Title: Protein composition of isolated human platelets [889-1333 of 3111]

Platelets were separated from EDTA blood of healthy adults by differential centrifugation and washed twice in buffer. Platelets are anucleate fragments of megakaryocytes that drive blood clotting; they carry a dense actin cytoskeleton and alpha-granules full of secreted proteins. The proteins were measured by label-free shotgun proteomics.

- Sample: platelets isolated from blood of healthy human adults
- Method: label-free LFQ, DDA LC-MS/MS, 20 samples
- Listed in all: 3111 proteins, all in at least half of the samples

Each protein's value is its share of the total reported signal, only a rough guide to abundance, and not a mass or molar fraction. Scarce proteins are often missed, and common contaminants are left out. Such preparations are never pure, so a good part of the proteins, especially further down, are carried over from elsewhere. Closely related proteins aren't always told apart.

PLCB2: 53 ppm; DTD1: 53 ppm, annotated in: nucleus and cytoplasm; STT3A: 53 ppm, annotated in: endoplasmic reticulum; PAICS: 53 ppm; UBE2K: 52 ppm, annotated in: cytoplasm; PPP1R9B: 52 ppm, annotated in: cytoplasm and cytoskeleton; ARFGEF1: 52 ppm, annotated in: cytoplasm and perinuclear region; KRAS: 52 ppm, annotated in: cell membrane and endomembrane system; ATE1: 52 ppm, annotated in: nucleus and cytoplasm; MESD: 52 ppm, annotated in: endoplasmic reticulum; PLIN3: 52 ppm, annotated in: lipid droplet and endosome membrane; RABGAP1: 52 ppm, annotated in: cytoplasm and cytosol; PRNP: 52 ppm, annotated in: cell membrane and Golgi; VPS4B: 52 ppm, annotated in: late endosome membrane; FNBP1L: 52 ppm, annotated in: cytoplasm and cytoskeleton; GET3: 52 ppm, annotated in: cytoplasm and endoplasmic reticulum; ATP5IF1: 52 ppm, annotated in: mitochondrion; GLOD4: 52 ppm, annotated in: mitochondrion.
SURF4: 52 ppm, annotated in: endoplasmic reticulum and Golgi; AP3B1: 52 ppm, annotated in: cytoplasmic vesicle and clathrin-coated vesicle membrane; HOOK3: 51 ppm, annotated in: cytoplasm and cytoskeleton; DOCK10: 51 ppm, annotated in: nucleus and cytoplasm; PSMD7: 51 ppm; CISD2: 51 ppm, annotated in: endoplasmic reticulum and mitochondrion; ACP1: 51 ppm, annotated in: cytoplasm; CPNE1: 51 ppm, annotated in: nucleus and cytoplasm; VAMP7: 51 ppm, annotated in: cytoplasmic vesicle and secretory vesicle membrane; EML2: 51 ppm, annotated in: cytoplasm and cytoskeleton; FABP5: 51 ppm, annotated in: cytoplasm and nucleus; AIMP1: 51 ppm, annotated in: nucleus and cytoplasm; ATP2C1: 51 ppm, annotated in: Golgi; MAP4: 50 ppm, annotated in: cytoplasm and cytoskeleton; EIF3L: 50 ppm, annotated in: cytoplasm; SUCLA2: 50 ppm, annotated in: mitochondrion; CSE1L: 50 ppm, annotated in: cytoplasm and nucleus; AHCY: 50 ppm, annotated in: cytoplasm and melanosome.
AP2B1: 50 ppm, annotated in: cell membrane and membrane; CALCOCO1: 50 ppm, annotated in: cytoplasm and nucleus; TNS1: 50 ppm, annotated in: cell surface and cell junction; WBP2: 50 ppm, annotated in: cytoplasm and nucleus; TMBIM1: 50 ppm, annotated in: membrane and lysosome; NAPG: 50 ppm, annotated in: membrane and Golgi; APMAP: 50 ppm, annotated in: membrane; TKFC: 50 ppm; ACAT2: 50 ppm, annotated in: cytoplasm and cytosol; HARS1: 49 ppm, annotated in: cytoplasm; APEH: 49 ppm, annotated in: cytoplasm; SLC44A1: 49 ppm, annotated in: cell membrane and mitochondrion; WAS: 49 ppm, annotated in: cytoplasm and cytoskeleton; ATP6V1C1: 49 ppm, annotated in: cytoplasmic vesicle and secretory vesicle; NLRX1: 49 ppm, annotated in: mitochondrion; NCKIPSD: 49 ppm, annotated in: nucleus; BCAP29: 49 ppm, annotated in: endoplasmic reticulum; ENSA: 49 ppm, annotated in: cytoplasm.
SMS: 49 ppm; DENR: 49 ppm, annotated in: cytoplasm; VAV3: 49 ppm; IMPA1: 48 ppm, annotated in: cytoplasm; RP2: 48 ppm, annotated in: cell membrane and cell projection; PRKAA1: 48 ppm, annotated in: cytoplasm and nucleus; SCYL2: 48 ppm, annotated in: cytoplasmic vesicle and clathrin-coated vesicle; SMTN: 48 ppm, annotated in: cytoplasm and cytoskeleton; GLRX3: 48 ppm, annotated in: cytoplasm and cytosol; TDRP: 48 ppm, annotated in: nucleus and cytoplasm; PLXDC2: 48 ppm, annotated in: membrane; CPNE3: 48 ppm, annotated in: nucleus and cytoplasm; AGPS: 48 ppm, annotated in: peroxisome; RAB2A: 48 ppm, annotated in: endoplasmic reticulum and melanosome; SLFN14: 48 ppm, annotated in: nucleus; RTN2: 48 ppm, annotated in: endoplasmic reticulum and sarcoplasmic reticulum membrane; AHCYL2: 48 ppm, annotated in: cytoplasm and microsome; HGS: 48 ppm, annotated in: cytoplasm and early endosome membrane.
GC: 48 ppm, annotated in: secreted; DNAJA2: 48 ppm, annotated in: membrane; STRN4: 47 ppm, annotated in: cytoplasm; UQCRFS1/UQCRFS1P1: 47 ppm, annotated in: mitochondrion; TOLLIP: 47 ppm, annotated in: cytoplasm and endosome; SCFD1: 47 ppm, annotated in: cytoplasm and endoplasmic reticulum; GRIPAP1: 47 ppm, annotated in: early endosome membrane and recycling endosome membrane; LTA4H: 47 ppm, annotated in: cytoplasm; BICD2: 47 ppm, annotated in: Golgi and cytoplasm; IDH3A: 47 ppm, annotated in: mitochondrion; TRPC6: 47 ppm, annotated in: cell membrane; SH3KBP1: 46 ppm, annotated in: cytoplasm and cytoskeleton; FGD3: 46 ppm, annotated in: cytoplasm and cytoskeleton; OSBP: 46 ppm, annotated in: cytoplasm and cytosol; RHEB: 46 ppm, annotated in: endomembrane system and lysosome; ACADSB: 46 ppm, annotated in: mitochondrion; WASHC4: 46 ppm, annotated in: early endosome; NUCB2: 46 ppm, annotated in: Golgi and membrane.
TAP1: 46 ppm, annotated in: endoplasmic reticulum; C1R: 46 ppm, annotated in: secreted and cell surface; EIF4H: 46 ppm, annotated in: cytoplasm and perinuclear region; COASY: 45 ppm, annotated in: cytoplasm and mitochondrion; PRPS1: 45 ppm; RARRES2: 45 ppm, annotated in: secreted; LYPLA2: 45 ppm, annotated in: cytoplasm; SLC44A2: 45 ppm, annotated in: cell membrane and mitochondrion; BRCC3: 45 ppm, annotated in: nucleus and cytoplasm; LRPPRC: 45 ppm, annotated in: mitochondrion and nucleus; TMEM30A: 44 ppm, annotated in: membrane and cell membrane; AP3D1: 44 ppm, annotated in: cytoplasm and Golgi; NLRC3: 44 ppm, annotated in: cytoplasm; LGALS3BP: 44 ppm, annotated in: secreted and extracellular space; KIF1B: 44 ppm, annotated in: cytoplasm and cytoskeleton; EIF2S1: 44 ppm, annotated in: cytoplasm and stress granule; A2M: 44 ppm, annotated in: secreted; KIF13B: 44 ppm, annotated in: cytoplasm and cytoskeleton.
SERPINH1: 44 ppm, annotated in: endoplasmic reticulum; LAT: 44 ppm, annotated in: cell membrane; SYNCRIP: 44 ppm, annotated in: cytoplasm and microsome; DAG1: 44 ppm, annotated in: secreted and extracellular space; EEF2: 44 ppm, annotated in: cytoplasm and nucleus; TMED4: 44 ppm, annotated in: endoplasmic reticulum; PACS1: 44 ppm, annotated in: Golgi; MAPKAPK2: 44 ppm, annotated in: cytoplasm and nucleus; PROSER2: 44 ppm; STXBP5: 43 ppm, annotated in: cytoplasm and cell membrane; PSMD1: 43 ppm; GNB2: 43 ppm, annotated in: cytoplasm and perinuclear region; INPP5B: 43 ppm, annotated in: cytoplasm and cytosol; PLGRKT: 43 ppm, annotated in: cell membrane; EGF: 43 ppm, annotated in: membrane; WARS1: 43 ppm, annotated in: cytoplasm; TRAPPC10: 43 ppm, annotated in: Golgi; ZC3HAV1: 43 ppm, annotated in: cytoplasm and nucleus.
MICAL1: 43 ppm, annotated in: cytoplasm and cytoskeleton; EXOC2: 43 ppm, annotated in: midbody and midbody ring; IGHA1: 42 ppm, annotated in: secreted and cell membrane; PRPSAP2: 42 ppm; SEPTIN9: 42 ppm, annotated in: cytoplasm and cytoskeleton; SARG: 42 ppm, annotated in: cytoplasm; SCCPDH: 42 ppm; SUSD1: 42 ppm, annotated in: membrane; SQOR: 42 ppm, annotated in: mitochondrion; LPCAT3: 42 ppm, annotated in: endoplasmic reticulum; APOE: 42 ppm, annotated in: secreted and extracellular space; METAP1: 42 ppm, annotated in: cytoplasm; PRKCA: 42 ppm, annotated in: cytoplasm and cell membrane; ARF5: 42 ppm, annotated in: Golgi and cytoplasm; PSMC2: 42 ppm, annotated in: cytoplasm; RAB3GAP1: 42 ppm, annotated in: cytoplasm and endoplasmic reticulum; VWA5A: 42 ppm; DDX1: 42 ppm, annotated in: nucleus and cytoplasm.
FHIP2A: 42 ppm; DDAH2: 41 ppm, annotated in: cytoplasm and mitochondrion; SKIC3: 41 ppm, annotated in: cytoplasm and nucleus; UBA6: 41 ppm; RTCB: 41 ppm, annotated in: nucleus and cytoplasm; TSPAN9: 41 ppm, annotated in: membrane; PITPNM2: 41 ppm, annotated in: endomembrane system; ARHGEF12: 41 ppm, annotated in: cytoplasm and membrane; PRKCQ: 41 ppm, annotated in: cytoplasm and cell membrane; SLC25A1: 41 ppm, annotated in: mitochondrion; EIF4G3: 41 ppm; STK26: 41 ppm, annotated in: cytoplasm and Golgi; CD109: 40 ppm, annotated in: cell membrane; GORASP2: 40 ppm, annotated in: Golgi and endoplasmic reticulum; ACTR1B: 40 ppm, annotated in: cytoplasm and cytoskeleton; EPRS1: 40 ppm, annotated in: cytoplasm and cytosol; VTN: 40 ppm, annotated in: secreted and extracellular space; PDHB: 40 ppm, annotated in: mitochondrion.
CLDN3: 40 ppm, annotated in: cell junction and tight junction; HSPH1: 40 ppm, annotated in: cytoplasm; PI4KA: 40 ppm, annotated in: cytoplasm and cell membrane; HAGH: 40 ppm, annotated in: mitochondrion and cytoplasm; CUL3: 39 ppm, annotated in: nucleus and Golgi; ACADM: 39 ppm, annotated in: mitochondrion; PLA2G4A: 39 ppm, annotated in: cytoplasm and Golgi; SLAIN2: 39 ppm, annotated in: cytoplasm and cytoskeleton; GPS1: 39 ppm, annotated in: cytoplasm and nucleus; ACSL4: 39 ppm, annotated in: mitochondrion and peroxisome; ITIH4: 39 ppm; CYCS: 39 ppm, annotated in: mitochondrion; MAP1A: 39 ppm, annotated in: cytoplasm and cytoskeleton; IRAG2: 39 ppm, annotated in: cytoplasm and endoplasmic reticulum; TXNDC12: 39 ppm, annotated in: endoplasmic reticulum; SNX2: 39 ppm, annotated in: early endosome membrane and cell projection; CSTB: 39 ppm, annotated in: cytoplasm and nucleus; PLXNB3: 39 ppm, annotated in: cell membrane.
TOMM70: 38 ppm, annotated in: mitochondrion; TSPO: 38 ppm, annotated in: mitochondrion; PSMD10: 38 ppm, annotated in: cytoplasm and nucleus; ADSL: 38 ppm; SIAE: 38 ppm, annotated in: lysosome and cytoplasm; SFXN1: 38 ppm, annotated in: mitochondrion; SKP1: 38 ppm; PPP1CB: 38 ppm, annotated in: cytoplasm and nucleus; USP24: 38 ppm; DCTN3: 38 ppm, annotated in: cytoplasm and cytoskeleton; TRIM25: 38 ppm, annotated in: cytoplasm and stress granule; DNAJB6: 38 ppm, annotated in: cytoplasm and perinuclear region; RRBP1: 37 ppm, annotated in: endoplasmic reticulum; HMGCL: 37 ppm, annotated in: mitochondrion and peroxisome; LGALS1: 37 ppm, annotated in: secreted and extracellular space; SNX5: 37 ppm, annotated in: endosome and early endosome; RRAS: 37 ppm, annotated in: cell membrane; UFC1: 37 ppm.
SVIL: 37 ppm, annotated in: cell membrane and cytoplasm; RAB11FIP3: 37 ppm, annotated in: endosome membrane and recycling endosome membrane; HLA-E: 37 ppm, annotated in: cell membrane and Golgi; SLC25A24: 37 ppm, annotated in: mitochondrion; GIPC3: 37 ppm; FAM162A: 37 ppm, annotated in: mitochondrion; SEC13: 37 ppm, annotated in: cytoplasmic vesicle and copii-coated vesicle membrane; DCXR: 37 ppm, annotated in: membrane; HYI: 37 ppm; MTDH: 37 ppm, annotated in: endoplasmic reticulum and nucleus; TMED8: 37 ppm; AHSG: 37 ppm, annotated in: secreted; OSTF1: 36 ppm, annotated in: cytoplasm; ABCC4: 36 ppm, annotated in: basolateral cell membrane and apical cell membrane; KPNA3: 36 ppm, annotated in: cytoplasm and nucleus; AKR1A1: 36 ppm, annotated in: cytoplasm and cytosol; FKBP15: 36 ppm, annotated in: cytoplasm and cell projection; RAB5B: 36 ppm, annotated in: cell membrane and early endosome membrane.
CLTB: 36 ppm, annotated in: cytoplasmic vesicle membrane and membrane; COX6A1: 36 ppm, annotated in: mitochondrion; GOLGB1: 36 ppm, annotated in: Golgi; ETF1: 36 ppm, annotated in: cytoplasm; GP6: 36 ppm, annotated in: cell membrane; PNKD: 36 ppm, annotated in: cell membrane and mitochondrion; HSD17B12: 36 ppm, annotated in: endoplasmic reticulum; EIF3B: 36 ppm, annotated in: cytoplasm and stress granule; EIF2S2: 36 ppm, annotated in: cytoplasm and cytosol; GAPVD1: 36 ppm, annotated in: membrane and endosome; PSMB4: 35 ppm, annotated in: cytoplasm and nucleus; UFD1: 35 ppm, annotated in: nucleus and cytoplasm; VCPIP1: 35 ppm, annotated in: nucleus and cytoplasm; TSPAN33: 35 ppm, annotated in: cell membrane and cell junction; LTN1: 35 ppm, annotated in: cytoplasm and cytosol; COPS5: 35 ppm, annotated in: cytoplasm and cytosol; PPP6R1: 35 ppm, annotated in: cytoplasm; DTYMK: 35 ppm.
PSMD8: 35 ppm; EHBP1L1: 35 ppm, annotated in: endosome; PSMD12: 35 ppm; TM9SF2: 35 ppm, annotated in: endosome membrane and Golgi; RAB21: 35 ppm, annotated in: endoplasmic reticulum and Golgi; PEAR1: 35 ppm, annotated in: cell membrane and cell projection; PTP4A2: 35 ppm, annotated in: cell membrane and early endosome; PSMB2: 35 ppm, annotated in: cytoplasm and nucleus; DDX3X: 35 ppm, annotated in: cell membrane and nucleus; CUL2: 35 ppm, annotated in: nucleus; ECPAS: 35 ppm, annotated in: endoplasmic reticulum and endosome; SLC27A4: 35 ppm, annotated in: endoplasmic reticulum; PDK1: 35 ppm, annotated in: mitochondrion; EIF3J: 34 ppm, annotated in: cytoplasm; P2RX1: 34 ppm, annotated in: cell membrane; DNAJC13: 34 ppm, annotated in: early endosome and early endosome membrane; ATP5MK: 34 ppm, annotated in: mitochondrion; NRBP1: 34 ppm, annotated in: cytoplasm and cell cortex.
F2RL3: 34 ppm, annotated in: cell membrane; TESC: 34 ppm, annotated in: nucleus and cytoplasm; C11orf54: 34 ppm, annotated in: nucleus and cytoplasm; ETHE1: 34 ppm, annotated in: cytoplasm and nucleus; PLAA: 34 ppm, annotated in: nucleus and cytoplasm; ARHGAP10: 34 ppm, annotated in: cytoplasm and perinuclear region; RAB37: 34 ppm, annotated in: cytoplasmic vesicle and cell projection; MYO9B: 34 ppm, annotated in: cytoplasm and cell cortex; APPL1: 34 ppm, annotated in: early endosome membrane and nucleus; GLTP: 34 ppm, annotated in: cytoplasm; BLTP1: 34 ppm, annotated in: cell membrane and endoplasmic reticulum; UCHL3: 34 ppm, annotated in: cytoplasm; LAMTOR5: 34 ppm, annotated in: lysosome and cytoplasm; GBF1: 33 ppm, annotated in: Golgi and endoplasmic reticulum; PDHA1: 33 ppm, annotated in: mitochondrion; DDX6: 33 ppm, annotated in: cytoplasm and p-body; HDGF: 33 ppm, annotated in: nucleus and cytoplasm; PSMD9: 33 ppm.
DOCK5: 33 ppm, annotated in: cytoplasm and cell membrane; NUCB1: 33 ppm, annotated in: Golgi and cytoplasm; OXCT1: 33 ppm, annotated in: mitochondrion; CPT2: 33 ppm, annotated in: mitochondrion; DYNC1LI1: 33 ppm, annotated in: cytoplasm and chromosome; EPHX2: 33 ppm, annotated in: cytoplasm and peroxisome; CYTH2: 33 ppm, annotated in: cell membrane and cytoplasm; ANKS1A: 33 ppm, annotated in: cytoplasm and cell projection; CHMP2A: 33 ppm, annotated in: late endosome membrane and nucleus; GYG1: 33 ppm, annotated in: cytoplasm and nucleus; MTM1: 33 ppm, annotated in: cytoplasm and cell membrane; CDK5: 33 ppm, annotated in: cytoplasm and nucleus; PIK3CG: 33 ppm, annotated in: cytoplasm and cell membrane; PPP2R5C: 33 ppm, annotated in: nucleus and chromosome; CNOT1: 33 ppm, annotated in: cytoplasm and p-body; PICALM: 33 ppm, annotated in: cell membrane and membrane; PLCB3: 33 ppm, annotated in: cytoplasm and membrane; SLC25A11: 33 ppm, annotated in: mitochondrion.
INPP5D: 33 ppm, annotated in: cytoplasm and cell membrane; RUVBL1: 32 ppm, annotated in: nucleus and nucleoplasm; SHMT2: 32 ppm, annotated in: mitochondrion and cytoplasm; NUDC: 32 ppm, annotated in: cytoplasm and cytoskeleton; CUL1: 32 ppm; HECTD3: 32 ppm, annotated in: cytoplasm and perinuclear region; CSNK2A1/CSNK2A3: 32 ppm, annotated in: nucleus; SH3GLB2: 32 ppm, annotated in: cytoplasm; TAP2: 32 ppm, annotated in: endoplasmic reticulum; MTAP: 32 ppm, annotated in: cytoplasm and nucleus; AKT2: 32 ppm, annotated in: cytoplasm and nucleus; EXOC5: 32 ppm, annotated in: cytoplasm and midbody; NAE1: 32 ppm, annotated in: cell membrane; NDUFS1: 32 ppm, annotated in: mitochondrion; CCDC88A: 32 ppm, annotated in: cell membrane and cytoplasm; AGL: 32 ppm, annotated in: cytoplasm; ABLIM1: 32 ppm, annotated in: cytoplasm and cytoskeleton; PFDN1: 32 ppm.
PCSK6: 32 ppm, annotated in: secreted and endoplasmic reticulum; RARS1: 31 ppm, annotated in: cytoplasm and cytosol; UBXN1: 31 ppm, annotated in: cytoplasm; ASAH1: 31 ppm, annotated in: lysosome and secreted; UQCRB: 31 ppm, annotated in: mitochondrion; CASP6: 31 ppm, annotated in: cytoplasm and nucleus; C2CD2L: 31 ppm, annotated in: endoplasmic reticulum and cell membrane; SAMM50: 31 ppm, annotated in: mitochondrion and cytoplasm; ITGAV: 31 ppm, annotated in: cell membrane and cell junction; PRKACA: 31 ppm, annotated in: cytoplasm and cell membrane; FER: 31 ppm, annotated in: cytoplasm and cytoskeleton; SCP2: 31 ppm, annotated in: peroxisome and cytoplasm; TAPBP: 31 ppm, annotated in: endoplasmic reticulum; DHX29: 31 ppm, annotated in: cytoplasm; WDFY1: 31 ppm, annotated in: early endosome; TBC1D13: 31 ppm, annotated in: membrane and cytoplasm; PTPRA: 31 ppm, annotated in: cell membrane and cell junction; EXOC4: 31 ppm, annotated in: midbody and midbody ring.
ANXA4: 31 ppm, annotated in: zymogen granule membrane; VAV1: 31 ppm; RABEP1: 30 ppm, annotated in: cytoplasm and early endosome; SEC23IP: 30 ppm, annotated in: cytoplasmic vesicle and copii-coated vesicle membrane; TSC22D4: 30 ppm, annotated in: nucleus and cytoplasm; PCYOX1L: 30 ppm, annotated in: secreted; PPP1R12C: 30 ppm, annotated in: cytoplasm and cytoskeleton; TSG101: 30 ppm, annotated in: cytoplasm and early endosome membrane; RHOG: 30 ppm, annotated in: cell membrane; TM9SF3: 30 ppm, annotated in: membrane; CP: 30 ppm, annotated in: secreted; ARHGAP17: 30 ppm, annotated in: membrane and cytoplasm; ME1: 30 ppm, annotated in: cytoplasm; ELMO1: 30 ppm, annotated in: cytoplasm and cell membrane; SNX6: 30 ppm, annotated in: early endosome and early endosome membrane; BZW2: 30 ppm, annotated in: cytoplasm; ANGPT1: 30 ppm, annotated in: secreted; UFL1: 30 ppm, annotated in: endoplasmic reticulum and cytoplasm.
PSMD3: 30 ppm; PARD3: 30 ppm, annotated in: cytoplasm and endomembrane system; CTSC: 30 ppm, annotated in: lysosome; GATM: 30 ppm, annotated in: mitochondrion and cytoplasm; TMX3: 30 ppm, annotated in: endoplasmic reticulum; ORM1: 30 ppm, annotated in: secreted; GSTM3: 30 ppm, annotated in: cytoplasm; VPS45: 29 ppm, annotated in: Golgi and endosome membrane; MT-CO3: 29 ppm, annotated in: mitochondrion; PPP1R3E: 29 ppm; PTK2B: 29 ppm, annotated in: cytoplasm and perinuclear region; VIL1: 29 ppm, annotated in: cytoplasm and cytoskeleton; COPG2: 29 ppm, annotated in: cytoplasm and cytosol; C4B/C4A: 29 ppm, annotated in: secreted and synapse; STK39: 29 ppm, annotated in: cytoplasm and nucleus; MARS1: 29 ppm, annotated in: cytoplasm and cytosol; GK/GK3: 29 ppm, annotated in: mitochondrion and nucleus; ATP6V0A1: 29 ppm, annotated in: cytoplasmic vesicle and clathrin-coated vesicle membrane.
ASMTL: 29 ppm; MYCT1: 29 ppm, annotated in: nucleus; VARS1: 29 ppm; BAG6: 29 ppm, annotated in: cytoplasm and cytosol; ERGIC1: 29 ppm, annotated in: endoplasmic reticulum and Golgi; MTCH2: 29 ppm, annotated in: mitochondrion; TXNDC17: 29 ppm, annotated in: cytoplasm; TRIP12: 29 ppm, annotated in: nucleus and nucleoplasm; KPNA4: 29 ppm, annotated in: cytoplasm and nucleus; NEK9: 29 ppm, annotated in: cytoplasm and nucleus; CHMP6: 28 ppm, annotated in: endomembrane system and endosome membrane; TXNRD1: 28 ppm, annotated in: cytoplasm and nucleus; ACSS2: 28 ppm, annotated in: cytoplasm and cytosol; SEC24A: 28 ppm, annotated in: cytoplasmic vesicle and copii-coated vesicle membrane; PSMD6: 28 ppm; OXR1: 28 ppm, annotated in: mitochondrion; SLC16A3: 28 ppm, annotated in: cell membrane and basolateral cell membrane; EIF2S3/EIF2S3B: 28 ppm, annotated in: cytoplasm and cytosol.
UBQLN1: 28 ppm, annotated in: cytoplasm and nucleus; PSMC1: 28 ppm, annotated in: cytoplasm and nucleus; PITPNB: 28 ppm, annotated in: Golgi and endoplasmic reticulum; SH3GL1: 28 ppm, annotated in: cytoplasm and early endosome membrane; LETM1: 28 ppm, annotated in: mitochondrion; SNX12: 27 ppm, annotated in: membrane; RAB3GAP2: 27 ppm, annotated in: cytoplasm and endoplasmic reticulum; TMT1A: 27 ppm, annotated in: lipid droplet and endoplasmic reticulum; BAX: 27 ppm, annotated in: mitochondrion and cytoplasm; HP: 27 ppm, annotated in: secreted; VPS29: 27 ppm, annotated in: cytoplasm and membrane; AHSA1: 27 ppm, annotated in: cytoplasm and cytosol; GLS: 27 ppm, annotated in: mitochondrion and cytoplasm; TUBG1/TUBG2: 27 ppm, annotated in: cytoplasm and cytoskeleton; SPAG9: 27 ppm, annotated in: cytoplasm and perinuclear region; AGFG1: 27 ppm, annotated in: nucleus and cytoplasmic vesicle; LZIC: 27 ppm; TACC1: 27 ppm, annotated in: cytoplasm and nucleus.
TBC1D15: 27 ppm, annotated in: cytoplasm; PSMB7: 27 ppm, annotated in: cytoplasm and nucleus; UPF1: 27 ppm, annotated in: cytoplasm and p-body; TFG: 27 ppm, annotated in: endoplasmic reticulum; SEC11A: 27 ppm, annotated in: endoplasmic reticulum; ACSL5: 27 ppm, annotated in: mitochondrion and endoplasmic reticulum; MOB3C: 27 ppm; SCRN1: 27 ppm, annotated in: cytoplasm; PPP1CC: 27 ppm, annotated in: cytoplasm and nucleus; LARS1: 27 ppm, annotated in: cytoplasm; TTC27: 27 ppm; GPCPD1: 27 ppm, annotated in: cytoplasm and cytosol; PPP2R5A: 27 ppm, annotated in: cytoplasm and nucleus; PTPN18: 27 ppm, annotated in: nucleus and cytoplasm; ARHGAP4: 27 ppm, annotated in: cytoplasm; ATXN10: 27 ppm, annotated in: cytoplasm and perinuclear region; MYCBP2: 27 ppm, annotated in: nucleus and cell projection; DNAJC3: 26 ppm, annotated in: endoplasmic reticulum.
STAT1: 26 ppm, annotated in: cytoplasm and nucleus; PDAP1: 26 ppm; CHMP4B: 26 ppm, annotated in: cytoplasm and cytosol; MAGT1: 26 ppm, annotated in: cell membrane and endoplasmic reticulum; MAP2K3: 26 ppm; LOXL3: 26 ppm, annotated in: secreted and extracellular space; PTPRC: 26 ppm, annotated in: cell membrane and membrane raft; RAB38: 26 ppm, annotated in: cell membrane and melanosome; RIPOR3: 26 ppm; TEX2: 26 ppm, annotated in: endoplasmic reticulum and nucleus; FGFR1OP2: 26 ppm, annotated in: cytoplasm; BPNT1: 26 ppm; AFG3L2: 26 ppm, annotated in: mitochondrion; NDUFB5: 26 ppm, annotated in: mitochondrion; KNG1: 26 ppm, annotated in: secreted and extracellular space; CAST: 26 ppm; RAB3C: 26 ppm, annotated in: cell membrane; GOPC: 26 ppm, annotated in: cytoplasm and Golgi.
QARS1: 26 ppm, annotated in: cytoplasm and cytosol; INPP5A: 26 ppm, annotated in: cell membrane and cell projection; IKBKG: 26 ppm, annotated in: cytoplasm and nucleus; IGKV3-20: 26 ppm, annotated in: secreted and cell membrane; SPCS2: 26 ppm, annotated in: endoplasmic reticulum; EIF3A: 26 ppm, annotated in: cytoplasm; JAK3: 26 ppm, annotated in: endomembrane system and cytoplasm; ST3GAL6: 25 ppm, annotated in: Golgi; F2: 25 ppm, annotated in: secreted and extracellular space; ARHGAP21: 25 ppm, annotated in: Golgi and cell junction; CEP170: 25 ppm, annotated in: cytoplasm and cytoskeleton; LONP1: 25 ppm, annotated in: mitochondrion; RTRAF: 25 ppm, annotated in: nucleus and cytoplasm.